## Mus musculus Mpc2 Mitochondrial pyruvate carrier 2 (entries 1 to 200 of 401)

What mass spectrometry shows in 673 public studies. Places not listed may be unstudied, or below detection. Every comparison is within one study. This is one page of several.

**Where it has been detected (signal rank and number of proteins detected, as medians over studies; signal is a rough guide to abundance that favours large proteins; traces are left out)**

sperm [no. 85 of 4200 (3 studies, 49 to 300)]
adipose tissue [no. 140 of 6500 (1 study)]
brown adipose tissue [no. 150 of 4300 (11 studies, middle half 110 to 330)]
left ventricle [no. 270 of 4800 (5 studies, 170 to 990)]
primary neurons [no. 410 of 9200 (1 study)]
heart infarct border zone [no. 250 of 2900 (1 study)]
right ventricle [no. 370 of 4800 (4 studies, 170 to 610)]
kidney [no. 380 of 4800 (28 studies, middle half 260 to 630)]
heart [no. 330 of 3400 (38 studies, middle half 240 to 470)]
muscle [no. 340 of 3500 (3 studies, 230 to 980)]
gonadal white adipocytes [no. 500 of 7600 (1 study)]
aortic root [no. 280 of 2400 (1 study)]
brainstem [no. 410 of 5000 (2 studies, 130 to 680)]
liver-recruited macrophages [no. 420 of 4600 (1 study)]
gastric epithelial cells [no. 410 of 4400 (1 study)]
left atrium [no. 470 of 5300 (2 studies, 280 to 660)]
right atrium [no. 480 of 5500 (2 studies, 270 to 700)]
gastrocnemius muscle [no. 370 of 2700 (7 studies, 190 to 990)]
soleus muscle [no. 370 of 2700 (9 studies, middle half 240 to 970)]
tibialis anterior muscle [no. 320 of 2000 (3 studies, 210 to 540)]
kidney tubules [no. 560 of 6100 (2 studies, 400 to 720)]
spinal cord stem cell cultures [no. 520 of 4900 (1 study)]
triceps brachii muscle [no. 340 of 2000 (1 study)]
cardiomyocytes [no. 300 of 1600 (4 studies, 140 to 340)]
skeletal muscle fibers [no. 290 of 1500 (3 studies, 280 to 690)]
mixed forebrain culture [no. 440 of 3300 (1 study)]
skeletal muscle [no. 440 of 3200 (15 studies, middle half 280 to 1100)]
subcutaneous adipose tissue [no. 740 of 8700 (1 study)]
heart left ventricle [no. 400 of 2500 (8 studies, middle half 260 to 770)]
hippocampal CA pyramidal cell layer [no. 500 of 3800 (1 study)]
dentate gyrus granule cell layer [no. 510 of 3700 (1 study)]
corpus callosum [no. 640 of 5100 (2 studies, 590 to 690)]
liver [no. 670 of 4600 (88 studies, middle half 460 to 950)]
hippocampal neurons [no. 860 of 7300 (2 studies, 330 to 1400)]
brain endothelial cells [no. 710 of 4900 (4 studies, 550 to 1000)]
frontal cortex [no. 650 of 4000 (2 studies, 540 to 760)]
extensor digitorum longus muscle [no. 620 of 3400 (2 studies, 180 to 1100)]
thoracic aorta [no. 960 of 7900 (1 study)]
astrocytes [no. 910 of 6800 (2 studies, 390 to 1400)]
intestinal epithelial cells [no. 970 of 7300 (1 study)]
alveolar macrophages [no. 740 of 4000 (1 study)]
medial prefrontal cortex [no. 580 of 2400 (1 study)]
intestinal smooth muscle [no. 370 of 960 (1 study)]
round spermatids [no. 950 of 6100 (2 studies, 490 to 1400)]
rectus femoris muscle [no. 640 of 2700 (1 study)]
spinal cord [no. 740 of 3300 (3 studies, 660 to 1300)]
mini-oocytes [no. 1000 of 6000 (1 study)]
cerebellum [no. 960 of 5500 (9 studies, middle half 740 to 1200)]
circle of Willis [no. 840 of 4000 (1 study)]
IMG microglial cells [no. 1200 of 7700 (2 studies)]
peritoneal macrophages [no. 1100 of 6800 (1 study)]
kidney (Mus musculus with Mouse kidney parvovirus) [no. 630 of 2100 (1 study)]
neural retina [no. 1100 of 6200 (2 studies, 990 to 1200)]
Y1 cells [no. 840 of 3400 (1 study)]
thymus [no. 1300 of 7800 (3 studies, 990 to 1900)]
olfactory bulb [no. 1000 of 4800 (2 studies, 540 to 1500)]
cortex [no. 950 of 4200 (3 studies, 850 to 1300)]
distal colon [no. 1100 of 6000 (1 study)]
Neuro-2a cells [no. 1200 of 6900 (3 studies, 490 to 3300)]
splenic red pulp macrophages [no. 1200 of 6400 (1 study)]
Hoxb8-derived macrophages [no. 1100 of 5100 (2 studies, 900 to 1200)]
proximal colon [no. 1200 of 5900 (1 study)]
cultured microglia [no. 1300 of 7000 (1 study)]
retina [no. 850 of 3100 (15 studies, middle half 740 to 1100)]
hepatocytes [no. 1100 of 5300 (4 studies, 260 to 3100)]
pancreas [no. 1400 of 7400 (2 studies, 920 to 1800)]
quadriceps muscle [no. 890 of 3100 (3 studies, 280 to 1200)]
striatum [no. 1200 of 5200 (8 studies, middle half 600 to 1600)]
hippocampus [no. 1000 of 4000 (42 studies, middle half 760 to 1600)]
primary hepatocytes [no. 1100 of 4900 (2 studies, 700 to 1500)]
thalamus [no. 1200 of 5200 (2 studies, 650 to 1700)]
brain [no. 1200 of 5300 (40 studies, middle half 760 to 1800)]
cerebral cortex [no. 1100 of 4500 (15 studies, middle half 720 to 1900)]
MIN6 cells [no. 1200 of 5600 (2 studies, 860 to 1600)]
suprachiasmatic nucleus [no. 650 of 1500 (1 study)]
intestine [no. 1500 of 7600 (3 studies, 1300 to 3400)]
testis [no. 1300 of 5500 (8 studies, middle half 860 to 2100)]
reprogrammed hepatocytes [no. 1100 of 3800 (1 study)]
Hoxb8-derived neutrophils [no. 1100 of 3900 (1 study)]
hypothalamus [no. 1200 of 5000 (8 studies, middle half 830 to 2100)]
aorta [no. 1000 of 3600 (5 studies, 800 to 2900)]
epididymal white adipose tissue [no. 1300 of 5500 (4 studies, 640 to 1600)]
GT1-7 cells [no. 1100 of 3700 (1 study)]
skin [no. 1300 of 5100 (2 studies, 1100 to 1400)]
small intestine [no. 1500 of 6900 (1 study)]
subcutaneous white adipose tissue [no. 1400 of 6100 (3 studies, 600 to 2800)]
small intestine epithelium [no. 1200 of 4200 (2 studies, 1100 to 1300)]
medial forebrain bundle [no. 720 of 1500 (1 study)]
hippocampal slice culture [no. 800 of 1800 (1 study)]
intestinal villus [no. 610 of 1000 (1 study)]
cortical neurons [no. 1400 of 5200 (8 studies, middle half 1100 to 2300)]
stomach [no. 1700 of 7700 (3 studies, 540 to 1800)]
caudate putamen [no. 740 of 1500 (1 study)]
lung [no. 1500 of 5700 (14 studies, middle half 1100 to 2300)]
cortico-hippocampal neurons [no. 1200 of 3800 (1 study)]
osteoclasts [no. 1100 of 3400 (1 study)]
superior mesenteric artery [no. 960 of 2400 (1 study)]
motor cortex [no. 890 of 2100 (1 study)]
ventral mesencephalon [no. 750 of 1500 (1 study)]
pancreatic islets [no. 1500 of 5700 (6 studies, 880 to 2100)]
hippocampal graft (Homo sapiens with Mus musculus) [no. 1700 of 7600 (1 study)]
cultured hippocampal neurons [no. 1300 of 4400 (1 study)]
ileum [no. 1600 of 6100 (1 study)]
ventral tegmental area [no. 1100 of 3200 (1 study)]
colon epithelial cells [no. 1500 of 5800 (4 studies, 720 to 3200)]
preosteoclasts [no. 1500 of 5600 (1 study)]
nucleus accumbens [no. 830 of 1500 (3 studies, 440 to 2400)]
Purkinje cells [no. 1100 of 2600 (1 study)]
calvarial osteoblasts [no. 1500 of 4800 (1 study)]
C2C12 cells [no. 1700 of 6100 (2 studies, 1200 to 2300)]
lung neutrophils [no. 1500 of 4200 (1 study)]
visceral adipose tissue [no. 1800 of 6300 (2 studies, 920 to 2700)]
colon [no. 1400 of 3700 (8 studies, middle half 1300 to 1400)]
cortical cultures (Mus musculus with Human alphaherpesvirus 1) [no. 1500 of 4100 (1 study)]
cardiac outflow tract [no. 1800 of 6200 (1 study)]
spleen [no. 2000 of 7800 (8 studies, middle half 1400 to 2900)]
dorsal root ganglion [no. 2000 of 7900 (3 studies, 1400 to 2700)]
cortical cultures [no. 1500 of 4200 (1 study)]
bone marrow monocytes [no. 1500 of 4100 (1 study)]
spinal cord macrophages [no. 2100 of 8400 (1 study)]
blood myeloid cells [no. 1800 of 6000 (1 study)]
neuroblastoma tumor [no. 2100 of 8200 (2 studies, 1800 to 2500)]
lens fiber cells [no. 1100 of 2300 (1 study)]
microglia [no. 1800 of 6000 (9 studies, middle half 1400 to 3400)]
intestinal organoids [no. 1600 of 4600 (3 studies, 1600 to 1800)]
kidney cortex [no. 1000 of 1800 (1 study)]
submandibular gland [no. 1500 of 3900 (1 study)]
EpH4 cells [no. 1000 of 1800 (1 study)]
cecum [no. 1600 of 4200 (1 study)]
podocytes [no. 1400 of 3500 (1 study)]
jejunum [no. 1800 of 5400 (3 studies, 1700 to 3300)]
BV-2 cells [no. 2000 of 6200 (3 studies, 1000 to 2800)]
marginal zone B cells [no. 1800 of 4900 (1 study)]
splenic marginal zone B cells [no. 1800 of 4900 (1 study)]
glomeruli [no. 2500 of 9700 (1 study)]
cortical thymic epithelial cells [no. 1400 of 2900 (1 study)]
pulmonary artery smooth muscle cells [no. 1200 of 2200 (1 study)]
granulosa cells [no. 1500 of 3200 (1 study)]
small cell lung cancer cells [no. 1900 of 5700 (1 study)]
C2C12 myotubes [no. 1600 of 3700 (4 studies, 1200 to 2300)]
colon epithelium (Mus musculus with Citrobacter rodentium) [no. 2100 of 6300 (1 study)]
lung fibroblasts [no. 2300 of 7100 (1 study)]
muscle-tendon junction [no. 1600 of 3400 (1 study)]
Th2 cells [no. 2300 of 7200 (2 studies, 1700 to 2800)]
B16 cells [no. 2100 of 5600 (1 study)]
diaphragm [no. 2200 of 6100 (1 study)]
MII oocytes [no. 2000 of 5200 (2 studies, 1700 to 2400)]
3T3-L1 adipocytes [no. 1500 of 3000 (1 study)]
bone marrow neutrophils [no. 1800 of 4100 (2 studies, 1400 to 2200)]
lymph node fibroblastic reticular cells [no. 1500 of 2800 (1 study)]
8-cell embryo [no. 1800 of 3900 (2 studies, 1700 to 1900)]
Hepa 1-6 cells [no. 2300 of 6100 (2 studies, 2000 to 2500)]
blastocyst [no. 2100 of 5100 (2 studies, 1700 to 2400)]
CLU177 cells [no. 1900 of 4100 (1 study)]
mesangial cells [no. 1700 of 3500 (1 study)]
NIH-3T3 cells [no. 2300 of 5800 (4 studies, 1500 to 3100)]
prostate [no. 1600 of 3100 (2 studies, 1200 to 2100)]
glomerulus [no. 1900 of 4100 (4 studies, 680 to 2900)]
fibroblasts [no. 2700 of 7900 (1 study)]
late 2-cell embryo [no. 2200 of 5200 (2 studies, 1900 to 2500)]
gonadal adipose tissue [no. 2500 of 6400 (1 study)]
embryonic fibroblasts [no. 2500 of 6400 (18 studies, middle half 1900 to 3100)]
bone marrow-derived macrophages [no. 2500 of 6300 (6 studies, 1400 to 3600)]
fetal liver HSPCs [no. 1900 of 3800 (1 study)]
oocytes [no. 1900 of 3700 (3 studies, 880 to 1900)]
calvaria [no. 2100 of 4600 (1 study)]
Hoxb8 progenitor cells [no. 2200 of 4800 (1 study)]
primary myoblasts [no. 2500 of 6000 (1 study)]
late 1-cell embryo [no. 2300 of 5200 (2 studies, 1800 to 2800)]
immortalized bone marrow-derived macrophages [no. 2500 of 6300 (1 study)]
forebrain excitatory neurons [no. 2200 of 4700 (1 study)]
cancer-associated fibroblasts [no. 2400 of 5500 (1 study)]
hematopoietic progenitor cells [no. 2700 of 6600 (1 study)]
embryonic cerebral cortex [no. 2600 of 6200 (2 studies, 2100 to 3000)]
blood basophils [no. 2000 of 3700 (1 study)]
J774A.1 cells [no. 2500 of 5900 (1 study)]
cortical neurons (Mus musculus with West Nile virus) [no. 2300 of 4800 (1 study)]
back skin [no. 2000 of 3600 (1 study)]
activated B cells [no. 2900 of 7800 (2 studies, 2700 to 3200)]
prefrontal cortex [no. 2500 of 5600 (4 studies, 1100 to 2900)]
BMA3.1A7 cells [no. 2500 of 5500 (1 study)]
alveolar type 2 cells [no. 2100 of 3700 (1 study)]
spleen B cells [no. 2600 of 5900 (2 studies, 2500 to 2700)]
bone marrow inflammatory monocytes [no. 2800 of 6700 (1 study)]
full-grown oocytes [no. 2200 of 4200 (1 study)]
large intestine [no. 2900 of 7300 (1 study)]
dentate gyrus [no. 2400 of 4700 (1 study)]
macrophages [no. 2600 of 5500 (2 studies, 1800 to 3400)]
CD8+ T cells [no. 2900 of 6700 (8 studies, middle half 2000 to 3700)]
spermatocytes [no. 3000 of 7000 (1 study)]
AML12 cells [no. 2300 of 4100 (3 studies, 2200 to 3100)]
colon (Mus musculus with Citrobacter rodentium) [no. 2500 of 4700 (1 study)]
RAW264.7 cells [no. 2700 of 5500 (2 studies, 2700 to 2800)]
lung tumor [no. 2800 of 5500 (1 study)]
bEnd.3 cells [no. 2700 of 5300 (2 studies, 2400 to 3100)]
pancreatic cancer cells [no. 3200 of 7100 (1 study)]
embryo head [no. 3200 of 7400 (1 study)]
lymph node T cells [no. 3200 of 7000 (1 study)]
CD4+ T cells [no. 3200 of 7100 (5 studies, 1300 to 3800)]
γδT17 cells [no. 3000 of 6100 (1 study)]